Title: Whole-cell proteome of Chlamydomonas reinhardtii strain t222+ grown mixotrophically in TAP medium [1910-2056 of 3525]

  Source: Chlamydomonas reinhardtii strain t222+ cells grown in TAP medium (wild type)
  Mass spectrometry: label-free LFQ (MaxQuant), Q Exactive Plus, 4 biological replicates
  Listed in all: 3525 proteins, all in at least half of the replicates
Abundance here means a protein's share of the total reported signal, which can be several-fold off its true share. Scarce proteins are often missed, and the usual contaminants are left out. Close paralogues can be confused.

(1 of 1) PTHR10584//PTHR10584:SF190 - SUGAR KINASE // RIBOKINASE-RELATED (CHLRE_01g045640v5): 28 ppm; Glucose-6-phosphate-1-dehydrogenase___(1 of 2) 1.1.1.49 - Glucose-6-phosphate dehydrogenase (NADP(+)) / GPD (GLD1): 28 ppm; //unknown protein// (CHLRE_16g676550v5): 28 ppm; (1 of 1) PF11317 - Protein of unknown function (DUF3119) (DUF3119) (CHLRE_07g323600v5): 28 ppm; (1 of 1) PF13875 - Domain of unknown function (DUF4202) (DUF4202) (CHLRE_07g345500v5): 28 ppm; von Willebrand Factor Type A Domain Flagellar Associated Protein 29___(1 of 3) PTHR10338:SF110 - VON WILLEBRAND FACTOR A DOMAIN-CONTAINING PROTEIN 5A (FAP29): 28 ppm; //unknown protein// (CHLRE_09g405450v5): 27 ppm; Arabinose chain extension enzyme for HRGP 1___(1 of 3) PTHR10994//PTHR10994:SF69 - RETICULON // PROLINE-RICH PROTEIN 18 (AXT1): 27 ppm; //unknown protein// (CHLRE_11g467773v5): 27 ppm; SM/Sec1-family protein___(1 of 1) K12479 - vacuolar protein sorting-associated protein 45 (VPS45) (VPS45): 27 ppm; Protein arginine N-methyltransferase___(1 of 1) K11436 - protein arginine N-methyltransferase 3 (PRMT3): 27 ppm; Flagellar Associated Protein 96___(1 of 1) PTHR31144:SF1 - UPF0602 PROTEIN C4ORF47 (FAP96): 27 ppm, detected in 3 of 4; Flagellar Associated Protein 233___(1 of 20) PF02469 (FAP233): 27 ppm; Uncharacterized protein (FAP57): 27 ppm; Nexin-dynein regulatory complex 9___(1 of 1) PTHR14871//PTHR14871:SF1 - FAMILY NOT NAMED // IQ DOMAIN-CONTAINING PROTEIN G (DRC9): 27 ppm; Cytochrome P450 reductase, possibly CYP505 family___(1 of 2) 1.6.2.4 - NADPH--hemoprotein reductase / TPNH-cytochrome c reductase (NCR2): 27 ppm; (1 of 1) K00486 - kynurenine 3-monooxygenase (KMO) (CHLRE_11g468350v5): 27 ppm.
(1 of 1) PTHR10055//PTHR10055:SF9 - TRYPTOPHANYL-TRNA SYNTHETASE // PROTEIN OVULE ABORTION 4 (CHLRE_05g238322v5): 27 ppm; O-acetylserine (Thiol)-lyase/cysteine synthase___(1 of 3) 2.5.1.47 - Cysteine synthase / OAS sulfhydrylase (OASTL1): 27 ppm; Peptide alpha-N-acetyltransferase___(1 of 1) PTHR23091//PTHR23091:SF4 - N-TERMINAL ACETYLTRANSFERASE // ARD1 HOMOLOG A, N-ACETYLTRANSFERASE (NAT1): 27 ppm; (1 of 1) PTHR14154:SF2 - MITOCHONDRIAL PYRUVATE CARRIER 2 (CHLRE_10g433400v5): 27 ppm; Sulfate binding protein, component of chloroplast transporter SulP___(1 of 1) K02048 - sulfate transport system substrate-binding protein (cysP, sbp) (SULP3): 27 ppm; (1 of 1) K01074 - palmitoyl-protein thioesterase (PPT) (CHLRE_16g678213v5): 27 ppm; (1 of 1) PTHR22594//PTHR22594:SF5 - ASPARTYL/LYSYL-TRNA SYNTHETASE // ASPARTATE--TRNA LIGASE, MITOCHONDRIAL (CHLRE_09g390986v5): 27 ppm; Vacuolar ATP synthase subunit F___(1 of 1) K02151 - V-type H+-transporting ATPase subunit F (ATPeV1F, ATP6S14) (ATPVF): 27 ppm; (1 of 2) PTHR31802//PTHR31802:SF3 - FAMILY NOT NAMED // 32 KDA HEAT SHOCK PROTEIN (CHLRE_12g551050v5): 27 ppm; (1 of 1) K03650 - tRNA modification GTPase (CHLRE_16g681238v5): 27 ppm; Acyl-CoA thioesterase-like protein___(1 of 2) K17361 - acyl-coenzyme A thioesterase 9 (TEH6): 27 ppm; Molybdopterin cofactor sulfurase___(1 of 1) PTHR14237//PTHR14237:SF30 - MOLYBDOPTERIN COFACTOR SULFURASE MOSC // MITOCHONDRIAL AMIDOXIME-REDUCING COMPONENT 1 (CNX5): 27 ppm; Radial Spoke Protein 16___(1 of 1) K09519 - DnaJ homolog subfamily B member 13 (DNAJB13) (RSP16): 27 ppm; (1 of 1) K12175 - COP9 signalosome complex subunit 1 (GPS1, COPS1, CSN1) (CHLRE_05g234300v5): 27 ppm; Putative all-trans-retinol 13,14-reductase___(1 of 3) 5.2.1.13 - Prolycopene isomerase / CRTISO (CHLRE_16g674950v5): 27 ppm; (1 of 6) K14498 - serine/threonine-protein kinase SRK2 (SNRK2) (CHLRE_03g209505v5): 27 ppm; Component of oligomeric golgi complex___(1 of 1) PTHR13228 - CONSERVED OLIGOMERIC GOLGI COMPLEX COMPONENT 5 (COG5): 27 ppm.
CPLD55: 27 ppm; regulator of COP-II vesicle coat___(1 of 1) PTHR23284 - PROLACTIN REGULATORY ELEMENT BINDING PROTEIN (SEC12): 26 ppm; U6 snRNA-associated Sm-like small nuclear riboprotein LSm4___(1 of 1) K12623 - U6 snRNA-associated Sm-like protein LSm4 (LSM4) (SMP6B): 26 ppm; (1 of 1) K13250 - translocon-associated protein subunit beta (SSR2) (CHLRE_05g244950v5): 26 ppm; (1 of 1) 1.1.1.62 - 17-beta-estradiol 17-dehydrogenase / Estrogen 17-oxidoreductase (CHLRE_09g392430v5): 26 ppm; (1 of 1) K13137 - serine-threonine kinase receptor-associated protein (STRAP, UNRIP) (CHLRE_06g302750v5): 26 ppm; (1 of 1) K12860 - pre-mRNA-splicing factor CDC5/CEF1 (CDC5L, CDC5, CEF1) (CHLRE_03g197350v5): 26 ppm; Putative lysophospholipase, glycerol-ester acylhydrolase___(1 of 4) 3.1.1.23 - Acylglycerol lipase / Monoacylglycerol lipase (GEA1): 26 ppm; Anthranilate phosphoribosyltransferase___(1 of 1) 2.4.2.18 - Anthranilate phosphoribosyltransferase / Phosphoribosyl-anthranilate pyrophosphorylase (PRT1): 26 ppm; DEAD/DEAH box helicase___(1 of 5) K12823 - ATP-dependent RNA helicase DDX5/DBP2 (DDX5, DBP2) (HEL58): 26 ppm; (1 of 1) PTHR12532:SF0 - TRANSCRIPTIONAL REGULATORY PROTEIN HAH1-RELATED (CHLRE_02g097550v5): 26 ppm; (1 of 1) K14820 - ribosome biogenesis protein BRX1 (BRX1, BRIX1) (CHLRE_02g095400v5): 26 ppm; Mu1-Adaptin___(1 of 1) K12393 - AP-1 complex subunit mu (AP1M) (AP1M1): 26 ppm; //unknown protein// (CHLRE_03g164300v5): 26 ppm, detected in 3 of 4; (1 of 13) 3.6.3.25 - Sulfate-transporting ATPase (CHLRE_07g313250v5): 26 ppm; O-acetylserine (Thiol)-lyase/cysteine synthase___(1 of 3) 2.5.1.47 - Cysteine synthase / OAS sulfhydrylase (OASTL3): 26 ppm; (1 of 1) 1.3.1.38//1.3.1.93 - Trans-2-enoyl-CoA reductase (NADPH) // Very-long-chain enoyl-CoA reductase (CHLRE_14g615050v5): 26 ppm.
Pyruvate dehydrogenase kinase___(1 of 1) PTHR11947//PTHR11947:SF24 - PYRUVATE DEHYDROGENASE KINASE // SUBFAMILY NOT NAMED (PDK3): 26 ppm; (1 of 1) K15172 - transcription elongation factor SPT5 (SUPT5H, SPT5) (CHLRE_01g031050v5): 26 ppm; DNA topoisomerase I___(1 of 1) K03163 - DNA topoisomerase I (TOP1): 26 ppm; (1 of 1) PTHR21286 - NUCLEAR PORE COMPLEX PROTEIN NUP160 (CHLRE_07g324000v5): 26 ppm; (1 of 3) 3.6.3.29 - Molybdate-transporting ATPase (CHLRE_14g618400v5): 26 ppm; E2M Ubiquitin-Conjugating Enzyme___(1 of 1) K10579 - ubiquitin-conjugating enzyme E2 M (UBE2M, UBC12) (UBC18): 26 ppm; (1 of 1) PTHR10663:SF186 - PROTEIN M02B7.5, ISOFORM A (CHLRE_09g390319v5): 26 ppm; Phosphoprotein phosphatase 2C-related___(1 of 2) K14497 - protein phosphatase 2C (PP2C) (CHLRE_02g141250v5): 26 ppm; //unknown protein// (CHLRE_17g722650v5): 26 ppm; (1 of 1) PTHR10050 - DOLICHYL-PHOSPHATE-MANNOSE--PROTEIN MANNOSYLTRANSFERASE (CHLRE_13g571750v5): 26 ppm; Qb-SNARE protein, Sec20-family___(1 of 1) K08497 - protein transport protein SEC20 (SEC20) (SEC20): 26 ppm; (1 of 2) 3.4.19.1 - Acylaminoacyl-peptidase / N-acylpeptide hydrolase (CHLRE_07g313122v5): 26 ppm; (1 of 1) PTHR20883//PTHR20883:SF5 - PHYTANOYL-COA DIOXYGENASE DOMAIN CONTAINING 1 // SUBFAMILY NOT NAMED (CHLRE_07g320900v5): 25 ppm; Putative Utp21 subunit of U3 snoRNP___(1 of 1) K14554 - U3 small nucleolar RNA-associated protein 21 (UTP21, WDR36) (PRP20): 25 ppm; GOLD domain-containing protein (CHLRE_07g315900v5): 25 ppm; (1 of 2) 3.5.1.3 - Omega-amidase (CHLRE_11g467717v5): 25 ppm; Similar to Putatative Protease/Amidase___(1 of 3) PTHR11019//PTHR11019:SF1 - THIJ/PFPI // SUBFAMILY NOT NAMED (CHLRE_01g004900v5): 25 ppm.
transportin-3 family protein___(1 of 1) K15436 - transportin-3 (TRPO3, MTR10) (CHLRE_02g097250v5): 25 ppm; Kinesin motor protein___(1 of 3) K10397 - kinesin family member 6/9 (KIF6_9) (KLP1): 25 ppm; DEAD-box RNA helicase___(1 of 1) PTHR24031//PTHR24031:SF219 - RNA HELICASE // ATP-DEPENDENT RNA HELICASE DDX5-RELATED (HEL6): 25 ppm; Photosystem I assembly protein Ycf4 (ycf4): 25 ppm; (1 of 1) PTHR12292 - RWD DOMAIN-CONTAINING PROTEIN (CHLRE_03g201776v5): 25 ppm; RECA: 25 ppm; COP-II coat subunit___(1 of 1) PTHR13803//PTHR13803:SF11 - SEC24-RELATED PROTEIN // SUBFAMILY NOT NAMED (SEC24A): 25 ppm; //unknown protein// (CHLRE_15g638400v5): 25 ppm; //unknown protein// (CHLRE_19g750147v5): 25 ppm; //unknown protein// (CHLRE_12g486550v5): 25 ppm; Metallophosphoesterase/metallo-dependent phosphatase___(1 of 1) PTHR22953:SF46 - INACTIVE PURPLE ACID PHOSPHATASE 2-RELATED (MPA8): 25 ppm; Uncharacterized protein (CHLRE_04g217934v5): 25 ppm; (1 of 1) K03241 - translation initiation factor eIF-2B subunit gamma (EIF2B3) (CHLRE_03g207825v5): 25 ppm; Mitochondrial LON protease___(1 of 1) K08675 - Lon-like ATP-dependent protease (LON1): 25 ppm; //unknown protein// (CHLRE_12g501550v5): 25 ppm; //unknown protein// (CHLRE_13g569750v5): 25 ppm; (1 of 1) PTHR13711//PTHR13711:SF201 - SWI/SNF-RELATED CHROMATIN BINDING PROTEIN // NON-HISTONE PROTEIN 10 (CHLRE_01g029450v5): 25 ppm.
(1 of 2) K08909 - light-harvesting complex I chlorophyll a/b binding protein 3 (LHCA3) (CHLRE_10g454734v5): 25 ppm; Protein disulfide isomerase___(1 of 4) K09584 - protein disulfide-isomerase A6 (PDIA6, TXNDC7) (PDI6): 25 ppm; Mitogen-Activated Protein Kinase 3___(1 of 3) K04371 - mitogen-activated protein kinase 1/3 (MAPK1_3) (MAPK3): 25 ppm; Uridine kinase___(1 of 1) PTHR10285//PTHR10285:SF76 - URIDINE KINASE // URIDINE KINASE (URK2): 25 ppm; (1 of 1) PTHR13872//PTHR13872:SF1 - 60S RIBOSOMAL PROTEIN L35 // DOLICHYL-DIPHOSPHOOLIGOSACCHARIDE--PROTEIN GLYCOSYLTRANSFERASE SUBUNIT STT3B (CHLRE_09g387245v5): 25 ppm; Protein with WW and FF domains___(1 of 1) K12821 - pre-mRNA-processing factor 40 (PRPF40, PRP40) (CHLRE_07g351000v5): 25 ppm; Mitochondrial inner membrane translocase subunit___(1 of 1) K17804 - mitochondrial import inner membrane translocase subunit TIM44 (TIM44) (TIM44): 25 ppm; (1 of 7) PTHR23324 - SEC14 RELATED PROTEIN (CHLRE_12g527050v5): 25 ppm; (1 of 1) K01303 - acylaminoacyl-peptidase (CHLRE_05g241650v5): 25 ppm; Mitochondrial substrate carrier protein___(1 of 2) PTHR24089//PTHR24089:SF45 - FAMILY NOT NAMED // S-ADENOSYLMETHIONINE MITOCHONDRIAL CARRIER PROTEIN (MPC1): 25 ppm; Protein disulfide isomerase___(1 of 1) K13984 - thioredoxin domain-containing protein 5 (TXNDC5, ERP46) (PDI3): 25 ppm; //unknown protein// (CHLRE_13g603650v5): 25 ppm; NAD dependent epimerase/dehydratase___(1 of 1) PTHR10366//PTHR10366:SF267 - NAD DEPENDENT EPIMERASE/DEHYDRATASE // PROTEIN F13D11.4 (SNE16): 25 ppm; //unknown protein// (CHLRE_04g225400v5): 25 ppm; Dual-Specificity Tyrosine-Regulated Protein Kinase involved in starch degradation___(1 of 2) PTHR24058:SF23 - SERINE/THREONINE KINASE-RELATED (STD1): 24 ppm; (1 of 1) K12602 - WD repeat-containing protein 61 (WDR61, REC14, SKI8) (CHLRE_11g468377v5): 24 ppm; DEAD/DEAH box helicase, possible nuclear pre-mRNA splicing factor___(1 of 1) K12858 - ATP-dependent RNA helicase DDX23/PRP28 (DDX23, PRP28) (CHLRE_13g592150v5): 24 ppm.
(1 of 1) PTHR10949//PTHR10949:SF11 - LIPOYL SYNTHASE // SUBFAMILY NOT NAMED (CHLRE_16g687294v5): 24 ppm, detected in 3 of 4; //unknown protein// (CHLRE_11g476351v5): 24 ppm; DEAD/DEAH box helicase___(1 of 1) K14779 - ATP-dependent RNA helicase DDX52/ROK1 (HEL25): 24 ppm; EGF-like domain-containing protein (MTA4): 24 ppm; Pherophorin-chlamydomonas homolog 3___(1 of 70) PF12499 - Pherophorin (DUF3707) (PHC3): 24 ppm; (1 of 1) PTHR21037//PTHR21037:SF2 - SIMILAR TO MITOCHONDRIAL RIBOSOMAL PROTEIN L14 // MCG15614 (CHLRE_06g278167v5): 24 ppm; DNA-directed RNA polymerase I subunit 1___(1 of 1) K02999 - DNA-directed RNA polymerase I subunit RPA1 (RPA1, POLR1A) (RPA1): 24 ppm; Calpain family cysteine protease___(1 of 3) KOG0037 - Ca2+-binding protein, EF-Hand protein superfamily (CAL1): 24 ppm; Mitochondrial substrate carrier protein___(1 of 4) KOG0756 - Mitochondrial tricarboxylate/dicarboxylate carrier proteins (MCP1): 24 ppm; (1 of 8) PTHR12231 - CTX-RELATED TYPE I TRANSMEMBRANE PROTEIN (CHLRE_04g217910v5): 24 ppm; Pherophorin-chlamydomonas homolog 65___(1 of 2) PF00059//PF12499 - Lectin C-type domain (Lectin_C) // Pherophorin (DUF3707) (PHC65): 24 ppm; (1 of 1) K08272 - calcium binding protein 39 (CAB39, MO25) (CHLRE_17g709950v5): 24 ppm; Found in Chlamydomonas, Volvox and Micromonas but not strongly conserved elsewhere___(1 of 5) PF03992 - Antibiotic biosynthesis monooxygenase (ABM) (CHLRE_03g196550v5): 24 ppm; //unknown protein// (CHLRE_10g437450v5): 24 ppm; Peptide methionine-S-sulfoxide reductase___(1 of 1) PTHR10173//PTHR10173:SF30 - METHIONINE SULFOXIDE REDUCTASE // SUBFAMILY NOT NAMED (MSRA3): 24 ppm; (1 of 5) KOG2551 - Phospholipase/carboxyhydrolase (CHLRE_11g467682v5): 24 ppm; FtsH-like ATPase___(1 of 1) PTHR23076//PTHR23076:SF61 - METALLOPROTEASE M41 FTSH // SUBFAMILY NOT NAMED (FHL1): 24 ppm.
Short-chain dehydrogenase/reductase___(1 of 1) PTHR24322//PTHR24322:SF383 - FAMILY NOT NAMED // L-XYLULOSE REDUCTASE-RELATED (CHLRE_16g675450v5): 24 ppm; Mitochondrial processing peptidase alpha subunit___(1 of 1) PTHR11851//PTHR11851:SF132 - METALLOPROTEASE // SUBFAMILY NOT NAMED (MPPA1): 24 ppm, detected in 3 of 4; Sodium:solute symporter___(1 of 1) PTHR11819//PTHR11819:SF166 - SODIUM/SOLUTE SYMPORTER // SUBFAMILY NOT NAMED (NSS4): 24 ppm; //unknown protein// (CHLRE_12g520300v5): 24 ppm; //unknown protein// (CHLRE_02g107200v5): 24 ppm; (1 of 18) PTHR10774 - EXTENDED SYNAPTOTAGMIN-RELATED (CHLRE_01g002451v5): 24 ppm, detected in 3 of 4; Cilia- and flagella-associated protein 45 (CFAP45): 24 ppm; (1 of 3) 3.4.11.1 - Leucyl aminopeptidase / Peptidase S (CHLRE_09g402256v5): 23 ppm; Serine/arginine-rich pre-mRNA splicing factor___(1 of 2) K12896 - splicing factor, arginine/serine-rich 7 (SFRS7) (SRS11): 23 ppm; (1 of 8) PF12680 - SnoaL-like domain (SnoaL_2) (CHLRE_11g478100v5): 23 ppm; protein-serine/threonine phosphatase (CHLRE_10g443550v5): 23 ppm; Pherophorin with C-type lectin___(1 of 2) PF00059//PF12499 - Lectin C-type domain (Lectin_C) // Pherophorin (DUF3707) (CTL3): 23 ppm; (1 of 1) PTHR21551 - TOPOISOMERASE II-ASSOCIATED PROTEIN PAT1 (CHLRE_06g278203v5): 23 ppm; Actin-related protein, putative SWR-C component___(1 of 1) K11340 - actin-like protein 6A (ACTL6A, INO80K) (ARP5): 23 ppm; Component of oligomeric golgi complex___(1 of 1) PTHR12961 - CONSERVED OLIGOMERIC GOLGI COMPLEX COMPONENT 2 (COG2): 23 ppm; Tubby-like protein___(1 of 2) KOG2502 - Tub family proteins (TLP1): 23 ppm; (1 of 1) 2.1.1.238 - Mycinamicin VI 2-O-methyltransferase (CHLRE_09g386743v5): 23 ppm.
(1 of 1) 1.1.1.316 - L-galactose 1-dehydrogenase / L-galDH (CHLRE_14g630400v5): 23 ppm; (1 of 66) KOG0198 - MEKK and related serine/threonine protein kinases (CHLRE_17g717100v5): 23 ppm; Serine/threonine protein kinase___(1 of 4) K08867 - WNK lysine deficient protein kinase (CHLRE_06g302800v5): 23 ppm; Arabinose chain extension enzyme for HRGP 2___(1 of 3) PTHR10994//PTHR10994:SF69 - RETICULON // PROLINE-RICH PROTEIN 18 (AXT2): 23 ppm; DEAD box ATP-dependent RNA helicase___(1 of 1) PTHR24031:SF155 - DEAD-BOX ATP-DEPENDENT RNA HELICASE 3, CHLOROPLASTIC (HEL65): 23 ppm; Vesicle trafficking protein Sec1___(1 of 1) K15292 - syntaxin-binding protein 1 (STXBP1, MUNC18-1) (SEC1): 23 ppm; Uroporphyrinogen decarboxylase (CHLRE_02g076300v5): 23 ppm; //unknown protein// (CHLRE_03g143947v5): 23 ppm; peptidylprolyl isomerase (CHLRE_07g315700v5): 23 ppm; (1 of 1) K12879 - THO complex subunit 2 (THOC2) (CHLRE_12g507700v5): 23 ppm; (1 of 1) K13519 - lysophospholipid acyltransferase (LPT1, ALE1) (CHLRE_12g537641v5): 23 ppm.